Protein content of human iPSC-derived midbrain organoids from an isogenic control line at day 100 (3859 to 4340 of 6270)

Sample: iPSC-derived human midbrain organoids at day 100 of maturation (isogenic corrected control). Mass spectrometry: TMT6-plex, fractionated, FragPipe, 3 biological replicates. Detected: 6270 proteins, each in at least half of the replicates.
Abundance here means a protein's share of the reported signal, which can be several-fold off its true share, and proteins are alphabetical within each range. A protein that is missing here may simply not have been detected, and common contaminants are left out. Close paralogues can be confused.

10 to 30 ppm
gene name,description
ABCD1,ATP-binding cassette sub-family D member 1
ABI2,Abl interactor 2
ABLIM2,Actin-binding LIM protein 2
ABLIM3,Actin-binding LIM protein 3
ACADS,"Short-chain specific acyl-CoA dehydrogenase, mitochondrial"
ACYP2,Acylphosphatase-2
ADAM22,Disintegrin and metalloproteinase domain-containing protein 22
ADAMTS2,A disintegrin and metalloproteinase with thrombospondin motifs 2
ADGRA2,Adhesion G protein-coupled receptor A2
ADGRB1,Adhesion G protein-coupled receptor B1
ADGRL2,Adhesion G protein-coupled receptor L2
AFAP1,Actin filament-associated protein 1
AFG2A,ATPase family gene 2 protein homolog A
AHR,Aryl hydrocarbon receptor
AKT2,RAC-beta serine/threonine-protein kinase
ALG5,Dolichyl-phosphate beta-glucosyltransferase
ALG9,"Alpha-1,2-mannosyltransferase ALG9"
ALPL,"Alkaline phosphatase, tissue-nonspecific isozyme"
ANAPC7,Anaphase-promoting complex subunit 7
ANGPTL7,Angiopoietin-related protein 7
ANKHD1,Ankyrin repeat and KH domain-containing protein 1
ANKRD13A,Ankyrin repeat domain-containing protein 13A
ANP32E,Acidic leucine-rich nuclear phosphoprotein 32 family member E
ANTXR1,Anthrax toxin receptor 1
AP1S1,AP-1 complex subunit sigma-1A
AP3M2,AP-3 complex subunit mu-2
APBA1,Amyloid-beta A4 precursor protein-binding family A member 1
APOO,MICOS complex subunit MIC26
ARAP1,"Arf-GAP with Rho-GAP domain, ANK repeat and PH domain-containing protein 1"
ARG2,"Arginase-2, mitochondrial"
ARHGAP21,Rho GTPase-activating protein 21
ARL2,ADP-ribosylation factor-like protein 2
ARMH3,Armadillo-like helical domain-containing protein 3
ARPC3,Actin-related protein 2/3 complex subunit 3
ARVCF,Splicing regulator ARVCF
ATG2B,Autophagy-related protein 2 homolog B
ATG5,Autophagy protein 5
ATP2B3,Plasma membrane calcium-transporting ATPase 3
ATP7A,Copper-transporting ATPase 1
ATRN,Attractin
AVIL,Advillin
AZGP1,Zinc-alpha-2-glycoprotein
B4GALT7,"Beta-1,4-galactosyltransferase 7"
BABAM1,BRISC and BRCA1-A complex member 1
BABAM2,BRISC and BRCA1-A complex member 2
BCHE,Cholinesterase
BECN1,Beclin-1
BHMT2,S-methylmethionine--homocysteine S-methyltransferase BHMT2
BIN3,Bridging integrator 3
BIRC6,Dual E2 ubiquitin-conjugating enzyme/E3 ubiquitin-protein ligase BIRC6
BLOC1S3,Biogenesis of lysosome-related organelles complex 1 subunit 3
BMP5,Bone morphogenetic protein 5
BPTF,Nucleosome-remodeling factor subunit BPTF
BRCC3,Lys-63-specific deubiquitinase BRCC36
BRSK1,Serine/threonine-protein kinase BRSK1
C2CD2L,Phospholipid transfer protein C2CD2L
C3,Complement C3
C9orf78,Splicing factor C9orf78
CAMK2A,Calcium/calmodulin-dependent protein kinase type II subunit alpha
CAMK2G,Calcium/calmodulin-dependent protein kinase type II subunit gamma
CAMLG,Guided entry of tail-anchored proteins factor CAMLG
CASKIN1,Caskin-1
CAVIN4,Caveolae-associated protein 4
CC2D1B,Coiled-coil and C2 domain-containing protein 1B
CCDC90B,"Coiled-coil domain-containing protein 90B, mitochondrial"
CCDC92,Coiled-coil domain-containing protein 92
CDC37L1,Hsp90 co-chaperone Cdc37-like 1
CDKN2AIP,CDKN2A-interacting protein
CELF2,CUGBP Elav-like family member 2
CERS1,Ceramide synthase 1
CERS6,Ceramide synthase 6
CES2,Cocaine esterase
CHD7,Chromodomain-helicase-DNA-binding protein 7
CHD8,Chromodomain-helicase-DNA-binding protein 8
CHM,Rab proteins geranylgeranyltransferase component A 1
CHRD,Chordin
CLEC11A,C-type lectin domain family 11 member A
CLMN,Calmin
CLN5,Bis(monoacylglycero)phosphate synthase CLN5
CNN2,Calponin-2
CNOT10,CCR4-NOT transcription complex subunit 10
CNOT3,CCR4-NOT transcription complex subunit 3
COIL,Coilin
COQ6,"Ubiquinone biosynthesis monooxygenase COQ6, mitochondrial"
COQ8A,"Atypical kinase COQ8A, mitochondrial"
CPNE2,Copine-2
CPNE5,Copine-5
CRLF1,Cytokine receptor-like factor 1
CSAD,Cysteine sulfinic acid decarboxylase
CSNK1G3,Casein kinase I isoform gamma-3
CTSA,Lysosomal protective protein
CXXC1,CXXC-type zinc finger protein 1
DAD1,Dolichyl-diphosphooligosaccharide--protein glycosyltransferase subunit DAD1
DDX10,Probable ATP-dependent RNA helicase DDX10
DDX47,Probable ATP-dependent RNA helicase DDX47
DGKA,Diacylglycerol kinase alpha
DHRS1,Dehydrogenase/reductase SDR family member 1
DHX57,Putative ATP-dependent RNA helicase DHX57
DIABLO,Diablo IAP-binding mitochondrial protein
DNAAF10,Dynein axonemal assembly factor 10
DNAJB14,DnaJ homolog subfamily B member 14
DNAJC25,DnaJ homolog subfamily C member 25
DNTTIP1,Deoxynucleotidyltransferase terminal-interacting protein 1
DOCK10,Dedicator of cytokinesis protein 10
DPP8,Dipeptidyl peptidase 8
DPY19L3,Protein C-mannosyl-transferase DPY19L3
DYNLT3,Dynein light chain Tctex-type 3
DYRK1A,Dual specificity tyrosine-phosphorylation-regulated kinase 1A
EEF1E1,Eukaryotic translation elongation factor 1 epsilon-1
EI24,Etoposide-induced protein 2.4 homolog
EIF3K,Eukaryotic translation initiation factor 3 subunit K
ELAVL3,ELAV-like protein 3
ELMOD2,ELMO domain-containing protein 2
ELP4,Elongator complex protein 4
EMC8,ER membrane protein complex subunit 8
ENPP2,Autotaxin
ENPP4,Bis(5'-adenosyl)-triphosphatase ENPP4
ENTPD2,Ectonucleoside triphosphate diphosphohydrolase 2
EPHB4,Ephrin type-B receptor 4
ERMP1,Endoplasmic reticulum metallopeptidase 1
EXOG,"Nuclease EXOG, mitochondrial"
FABP6,Gastrotropin
FAM120B,Constitutive coactivator of peroxisome proliferator-activated receptor gamma
FAM98A,Protein FAM98A
FAM98C,Protein FAM98C
FBXO22,F-box only protein 22
FBXW11,F-box/WD repeat-containing protein 11
FER,Tyrosine-protein kinase Fer
FGF10,Fibroblast growth factor 10
FIBP,Acidic fibroblast growth factor intracellular-binding protein
FMN2,Formin-2
FOXRED1,FAD-dependent oxidoreductase domain-containing protein 1
FRMD8,FERM domain-containing protein 8
FYTTD1,UAP56-interacting factor
G6PC3,Glucose-6-phosphatase 3
GALK2,N-acetylgalactosamine kinase
GALNT10,Polypeptide N-acetylgalactosaminyltransferase 10
GAN,Gigaxonin
GATB,"Glutamyl-tRNA(Gln) amidotransferase subunit B, mitochondrial"
GCAT,"2-amino-3-ketobutyrate coenzyme A ligase, mitochondrial"
GCC1,GRIP and coiled-coil domain-containing protein 1
GDF15,Growth/differentiation factor 15
GGA2,ADP-ribosylation factor-binding protein GGA2
GGPS1,Geranylgeranyl pyrophosphate synthase
GGT3P,Putative glutathione hydrolase 3 proenzyme
GGT5,Glutathione hydrolase 5 proenzyme
GLB1,Beta-galactosidase
GLDN,Gliomedin
GMFB,Glia maturation factor beta
GNB5,Guanine nucleotide-binding protein subunit beta-5
GNPDA2,Glucosamine-6-phosphate deaminase 2
GOLGA7,Golgin subfamily A member 7
GORAB,RAB6-interacting golgin
GOSR1,Golgi SNAP receptor complex member 1
GPM6A,Neuronal membrane glycoprotein M6-a
GPN1,GPN-loop GTPase 1
GREM1,Gremlin-1
GSTK1,Glutathione S-transferase kappa 1
GTF2B,Transcription initiation factor IIB
GTPBP10,GTP-binding protein 10
GULP1,PTB domain-containing engulfment adapter protein 1
GYG2,Glycogenin-2
HAPLN3,Hyaluronan and proteoglycan link protein 3
HAX1,HCLS1-associated protein X-1
HEATR1,HEAT repeat-containing protein 1
HERC1,Probable E3 ubiquitin-protein ligase HERC1
HIBADH,"3-hydroxyisobutyrate dehydrogenase, mitochondrial"
HLA-C,"HLA class I histocompatibility antigen, C alpha chain"
HLCS,Biotin--protein ligase
HOMER1,Homer protein homolog 1
HPCAL1,Hippocalcin-like protein 1
HSD17B11,Estradiol 17-beta-dehydrogenase 11
HSPB2,Heat shock protein beta-2
HTRA3,Serine protease HTRA3
IBA57,"Iron-sulfur cluster assembly factor IBA57, mitochondrial"
IGBP1,Immunoglobulin-binding protein 1
IGF1R,Insulin-like growth factor 1 receptor
IGFBP7,Insulin-like growth factor-binding protein 7
IKBKG,NF-kappa-B essential modulator
IMPACT,Protein IMPACT
INPP4B,Inositol polyphosphate 4-phosphatase type II
IP6K1,Inositol hexakisphosphate kinase 1
IPO13,Importin-13
IRF2BP2,Interferon regulatory factor 2-binding protein 2
IRF2BPL,Probable E3 ubiquitin-protein ligase IRF2BPL
ISLR,Immunoglobulin superfamily containing leucine-rich repeat protein
ISOC2,Isochorismatase domain-containing protein 2
ITCH,E3 ubiquitin-protein ligase Itchy homolog
ITGA11,Integrin alpha-11
ITM2B,Integral membrane protein 2B
ITPR2,"Inositol 1,4,5-trisphosphate-gated calcium channel ITPR2"
JAK1,Tyrosine-protein kinase JAK1
JAM3,Junctional adhesion molecule C
JSRP1,Junctional sarcoplasmic reticulum protein 1
KIAA2013,Uncharacterized protein KIAA2013
KIF13A,Kinesin-like protein KIF13A
KIF1B,Kinesin-like protein KIF1B
KIF21B,Kinesin-like protein KIF21B
KIF5A,Kinesin heavy chain isoform 5A
KLHL22,Kelch-like protein 22
KPNA3,Importin subunit alpha-4
KRI1,Protein KRI1 homolog
KTI12,Protein KTI12 homolog
LANCL2,LanC-like protein 2
LCLAT1,Lysocardiolipin acyltransferase 1
LETMD1,LETM1 domain-containing protein 1
LGALS3,Galectin-3
LGALSL,Galectin-related protein
LIN7A,Protein lin-7 homolog A
LIPE,Hormone-sensitive lipase
LOXL1,Lysyl oxidase homolog 1
LSM12,Protein LSM12
LSM4,U6 snRNA-associated Sm-like protein LSm4
LYPLA1,Acyl-protein thioesterase 1
LYZ,Lysozyme C
MAB21L2,Protein mab-21-like 2
MAD2L1,Mitotic spindle assembly checkpoint protein MAD2A
MAGED4,Melanoma-associated antigen D4
MAN2A1,Alpha-mannosidase 2
MAN2A2,Alpha-mannosidase 2x
MAN2B2,Epididymis-specific alpha-mannosidase
MAP2K6,Dual specificity mitogen-activated protein kinase kinase 6
MAP3K20,Mitogen-activated protein kinase kinase kinase 20
MAP3K7,Mitogen-activated protein kinase kinase kinase 7
MAPK8,Mitogen-activated protein kinase 8
MARS2,"Methionine--tRNA ligase, mitochondrial"
MCMBP,Mini-chromosome maintenance complex-binding protein
MED16,Mediator of RNA polymerase II transcription subunit 16
MEMO1,Protein MEMO1
METRNL,Meteorin-like protein
METTL3,N(6)-adenosine-methyltransferase catalytic subunit METTL3
MFF,Mitochondrial fission factor
MGRN1,E3 ubiquitin-protein ligase MGRN1
MIDEAS,Mitotic deacetylase-associated SANT domain protein
MOCS3,Adenylyltransferase and sulfurtransferase MOCS3
MPHOSPH10,U3 small nucleolar ribonucleoprotein protein MPP10
MROH1,Maestro heat-like repeat-containing protein family member 1
MRPL16,Large ribosomal subunit protein uL16m
MRPL18,Large ribosomal subunit protein uL18m
MRPL19,Large ribosomal subunit protein bL19m
MRPL24,Large ribosomal subunit protein uL24m
MRPL40,Large ribosomal subunit protein mL40
MRPL46,Large ribosomal subunit protein mL46
MRPL58,Large ribosomal subunit protein mL62
MRPS25,Small ribosomal subunit protein mS25
MT-CO2,Cytochrome c oxidase subunit 2
MTFP1,Mitochondrial fission process protein 1
MTPAP,"Poly(A) RNA polymerase, mitochondrial"
MVK,Mevalonate kinase
MYD88,Myeloid differentiation primary response protein MyD88
MYG1,MYG1 exonuclease
MYLK2,"Myosin light chain kinase 2, skeletal/cardiac muscle"
NCEH1,Neutral cholesterol ester hydrolase 1
NDRG3,Protein NDRG3
NDUFA12,NADH dehydrogenase [ubiquinone] 1 alpha subcomplex subunit 12
NDUFA4L2,NADH dehydrogenase [ubiquinone] 1 alpha subcomplex subunit 4-like 2
NDUFAF2,NADH dehydrogenase [ubiquinone] 1 alpha subcomplex assembly factor 2
NDUFB10,NADH dehydrogenase [ubiquinone] 1 beta subcomplex subunit 10
NEK1,Serine/threonine-protein kinase Nek1
NELFE,Negative elongation factor E
NEO1,Neogenin
NFIB,Nuclear factor 1 B-type
NGFR,Tumor necrosis factor receptor superfamily member 16
NIFK,MKI67 FHA domain-interacting nucleolar phosphoprotein
NKIRAS2,NF-kappa-B inhibitor-interacting Ras-like protein 2
NMD3,60S ribosomal export protein NMD3
NMI,N-myc-interactor
NOC4L,Nucleolar complex protein 4 homolog
NOL10,Nucleolar protein 10
NOL9,Polynucleotide 5'-hydroxyl-kinase NOL9
NOP16,Nucleolar protein 16
NOS1AP,Carboxyl-terminal PDZ ligand of neuronal nitric oxide synthase protein
NOTCH3,Neurogenic locus notch homolog protein 3
NPDC1,Neural proliferation differentiation and control protein 1
NRBF2,Nuclear receptor-binding factor 2
NUDT12,NAD-capped RNA hydrolase NUDT12
NUDT19,Acyl-coenzyme A diphosphatase NUDT19
OARD1,ADP-ribose glycohydrolase OARD1
OMD,Osteomodulin
OPLAH,5-oxoprolinase
OTUD4,OTU domain-containing protein 4
OTUD6B,Deubiquitinase OTUD6B
P3H2,Prolyl 3-hydroxylase 2
PAM16,Mitochondrial import inner membrane translocase subunit TIM16
PATL1,Protein PAT1 homolog 1
PCDH1,Protocadherin-1
PCDHA9,Protocadherin alpha-9
PDCL,Phosducin-like protein
PDE4DIP,Myomegalin
PDGFC,Platelet-derived growth factor C
PDGFRA,Platelet-derived growth factor receptor alpha
PDPK1,3-phosphoinositide-dependent protein kinase 1
PHYH,"Phytanoyl-CoA dioxygenase, peroxisomal"
PHYKPL,5-phosphohydroxy-L-lysine phospho-lyase
PIN4,Peptidyl-prolyl cis-trans isomerase NIMA-interacting 4
PITPNM1,Membrane-associated phosphatidylinositol transfer protein 1
PLCD3,"1-phosphatidylinositol 4,5-bisphosphate phosphodiesterase delta-3"
PLCD4,"1-phosphatidylinositol 4,5-bisphosphate phosphodiesterase delta-4"
PLCL1,Inactive phospholipase C-like protein 1
PLD1,Phospholipase D1
PLPP3,Phospholipid phosphatase 3
PLSCR1,Phospholipid scramblase 1
POLD1,DNA polymerase delta catalytic subunit
POLD2,DNA polymerase delta subunit 2
POLG2,DNA polymerase subunit gamma-2
POLR1C,DNA-directed RNA polymerases I and III subunit RPAC1
POLR1E,DNA-directed RNA polymerase I subunit RPA49
POLR1G,DNA-directed RNA polymerase I subunit RPA34
POLR2C,DNA-directed RNA polymerase II subunit RPB3
POLR3E,DNA-directed RNA polymerase III subunit RPC5
PPAN,Suppressor of SWI4 1 homolog
PPIL3,Peptidyl-prolyl cis-trans isomerase-like 3
PPP3CB,Serine/threonine-protein phosphatase 2B catalytic subunit beta isoform
PRICKLE2,Prickle-like protein 2
PRKAA2,5'-AMP-activated protein kinase catalytic subunit alpha-2
PRKCB,Protein kinase C beta type
PRXL2B,Prostamide/prostaglandin F synthase
PSMG2,Proteasome assembly chaperone 2
PTBP3,Polypyrimidine tract-binding protein 3
PTEN,"Phosphatidylinositol 3,4,5-trisphosphate 3-phosphatase and dual-specificity protein phosphatase PTEN"
PTGR3,Prostaglandin reductase 3
PTPN12,Tyrosine-protein phosphatase non-receptor type 12
PTPRG,Receptor-type tyrosine-protein phosphatase gamma
PTTG1IP,Pituitary tumor-transforming gene 1 protein-interacting protein
PUS1,Pseudouridylate synthase 1 homolog
QPCTL,Glutaminyl-peptide cyclotransferase-like protein
QRICH1,Transcriptional regulator QRICH1
RABGAP1L,Rab GTPase-activating protein 1-like
RABGGTB,Geranylgeranyl transferase type-2 subunit beta
RANBP9,Ran-binding protein 9
RAPGEF4,Rap guanine nucleotide exchange factor 4
RASA3,Ras GTPase-activating protein 3
RASAL2,Ras GTPase-activating protein nGAP
RBBP6,E3 ubiquitin-protein ligase RBBP6
RBCK1,RanBP-type and C3HC4-type zinc finger-containing protein 1
RBM15B,Putative RNA-binding protein 15B
RBM5,RNA-binding protein 5
RBPJ,Recombining binding protein suppressor of hairless
RFC5,Replication factor C subunit 5
RIOX1,Ribosomal oxygenase 1
RMDN1,Regulator of microtubule dynamics protein 1
RNASEH2B,Ribonuclease H2 subunit B
RNF121,E3 ubiquitin ligase RNF121
RNF2,E3 ubiquitin-protein ligase RING2
RNF25,E3 ubiquitin-protein ligase RNF25
RPIA,Ribose-5-phosphate isomerase
RPS28,Small ribosomal subunit protein eS28
RPTOR,Regulatory-associated protein of mTOR
RTN2,Reticulon-2
RUNX2,Runt-related transcription factor 2
RYBP,RING1 and YY1-binding protein
SAP30BP,SAP30-binding protein
SARAF,Store-operated calcium entry-associated regulatory factor
SCAF1,"Splicing factor, arginine/serine-rich 19"
SCAF11,Protein SCAF11
SCAI,Protein SCAI
SCN2B,Sodium channel regulatory subunit beta-2
SEC23B,Protein transport protein Sec23B
SEC24B,Protein transport protein Sec24B
SELENOW,Selenoprotein W
SEMA3D,Semaphorin-3D
SEPSECS,O-phosphoseryl-tRNA(Sec) selenium transferase
SEPTIN4,Septin-4
SETMAR,Histone-lysine N-methyltransferase SETMAR
SGCG,Gamma-sarcoglycan
SHMT1,"Serine hydroxymethyltransferase, cytosolic"
SHPK,Sedoheptulokinase
SLAIN2,SLAIN motif-containing protein 2
SLC12A9,Solute carrier family 12 member 9
SLC1A5,Neutral amino acid transporter B(0)
SLC25A25,Mitochondrial adenyl nucleotide antiporter SLC25A25
SLC25A46,Mitochondrial outer membrane protein SLC25A46
SLC27A4,Long-chain fatty acid transport protein 4
SLC35B2,Adenosine 3'-phospho 5'-phosphosulfate transporter 1
SMAD2,Mothers against decapentaplegic homolog 2
SMAP,Small acidic protein
SMARCD2,SWI/SNF-related matrix-associated actin-dependent regulator of chromatin subfamily D member 2
SMC4,Structural maintenance of chromosomes protein 4
SMG8,Nonsense-mediated mRNA decay factor SMG8
SNF8,Vacuolar-sorting protein SNF8
SNRPD3,Small nuclear ribonucleoprotein Sm D3
SNRPGP15,Putative small nuclear ribonucleoprotein G-like protein 15
SNUPN,Snurportin-1
SNX17,Sorting nexin-17
SNX8,Sorting nexin-8
SOX10,Transcription factor SOX-10
SQSTM1,Sequestosome-1
SRPK1,SRSF protein kinase 1
SRSF12,Serine/arginine-rich splicing factor 12
SSH3,Protein phosphatase Slingshot homolog 3
SSR4,Translocon-associated protein subunit delta
STK26,Serine/threonine-protein kinase 26
STON1,Stonin-1
STRN4,Striatin-4
STX16,Syntaxin-16
SUDS3,Sin3 histone deacetylase corepressor complex component SDS3
SUOX,"Sulfite oxidase, mitochondrial"
SYAP1,Synapse-associated protein 1
SYNGR2,Synaptogyrin-2
TACC2,Transforming acidic coiled-coil-containing protein 2
TAGLN,Transgelin
TANC2,Protein TANC2
TAP2,Antigen peptide transporter 2
TBC1D10B,TBC1 domain family member 10B
TELO2,Telomere length regulation protein TEL2 homolog
TENM4,Teneurin-4
TERF2IP,Telomeric repeat-binding factor 2-interacting protein 1
TGFBR3,Transforming growth factor beta receptor type 3
THUMPD3,tRNA (guanine(6)-N(2))-methyltransferase THUMP3
TJP2,Tight junction protein 2
TLK1,Serine/threonine-protein kinase tousled-like 1
TLL1,Tolloid-like protein 1
TM7SF2,Delta(14)-sterol reductase TM7SF2
TMCO3,Transmembrane and coiled-coil domain-containing protein 3
TMEM131,Transmembrane protein 131
TMEM143,Transmembrane protein 143
TMEM192,Transmembrane protein 192
TMSB10,Thymosin beta-10
TMX4,Thioredoxin-related transmembrane protein 4
TNFAIP2,Tumor necrosis factor alpha-induced protein 2
TNFAIP8,Tumor necrosis factor alpha-induced protein 8
TNFRSF10B,Tumor necrosis factor receptor superfamily member 10B
TNR,Tenascin-R
TNS2,Tensin-2
TPMT,Thiopurine S-methyltransferase
TRAF3,TNF receptor-associated factor 3
TRAM1,Translocating chain-associated membrane protein 1
TRAPPC1,Trafficking protein particle complex subunit 1
TRAPPC12,Trafficking protein particle complex subunit 12
TRAPPC6B,Trafficking protein particle complex subunit 6B
TRIM33,E3 ubiquitin-protein ligase TRIM33
TRIM38,E3 ubiquitin-protein ligase TRIM38
TRIM4,E3 ubiquitin-protein ligase TRIM4
TRMT2A,tRNA (uracil-5-)-methyltransferase homolog A
TRMT6,tRNA (adenine(58)-N(1))-methyltransferase non-catalytic subunit TRM6
TRPS1,Zinc finger transcription factor Trps1
TRPV2,Transient receptor potential cation channel subfamily V member 2
TSPO,Translocator protein
TTYH1,Protein tweety homolog 1
TTYH2,Protein tweety homolog 2
TUSC3,Dolichyl-diphosphooligosaccharide--protein glycosyltransferase subunit TUSC3
TVP23C,Golgi apparatus membrane protein TVP23 homolog C
TXLNB,Beta-taxilin
TXNDC12,Thioredoxin domain-containing protein 12
TXNIP,Thioredoxin-interacting protein
TXNL4A,Thioredoxin-like protein 4A
UBAC1,Ubiquitin-associated domain-containing protein 1
UBE2E2,Ubiquitin-conjugating enzyme E2 E2
UBE2L3,Ubiquitin-conjugating enzyme E2 L3
UBR7,Putative E3 ubiquitin-protein ligase UBR7
UCHL3,Ubiquitin carboxyl-terminal hydrolase isozyme L3
UFSP2,Ufm1-specific protease 2
UQCRB,Cytochrome b-c1 complex subunit 7
UQCRQ,Cytochrome b-c1 complex subunit 8
USP19,Ubiquitin carboxyl-terminal hydrolase 19
UTP20,Small subunit processome component 20 homolog
UTP6,U3 small nucleolar RNA-associated protein 6 homolog
UVRAG,UV radiation resistance-associated gene protein
VCPIP1,Deubiquitinating protein VCPIP1
VEGFD,Vascular endothelial growth factor D
VEZT,Vezatin
WAPL,Wings apart-like protein homolog
WARS2,"Tryptophan--tRNA ligase, mitochondrial"
WASHC2A,WASH complex subunit 2A
WDFY3,WD repeat and FYVE domain-containing protein 3
WDR41,WD repeat-containing protein 41
WNT11,Protein Wnt-11
WNT3,Proto-oncogene Wnt-3
WTAP,Pre-mRNA-splicing regulator WTAP
XIRP1,Xin actin-binding repeat-containing protein 1
XRCC4,DNA repair protein XRCC4
YME1L1,ATP-dependent zinc metalloprotease YME1L1
ZFP36L1,mRNA decay activator protein ZFP36L1
ZFPL1,Zinc finger protein-like 1
ZMYM3,Zinc finger MYM-type protein 3
ZMYND8,MYND-type zinc finger-containing chromatin reader ZMYND8
ZNF207,BUB3-interacting and GLEBS motif-containing protein ZNF207
ZNF384,Zinc finger protein 384
ZNF516,Zinc finger protein 516
ZNG1B,Zinc-regulated GTPase metalloprotein activator 1B
ZW10,Centromere/kinetochore protein zw10 homolog
ZYX,Zyxin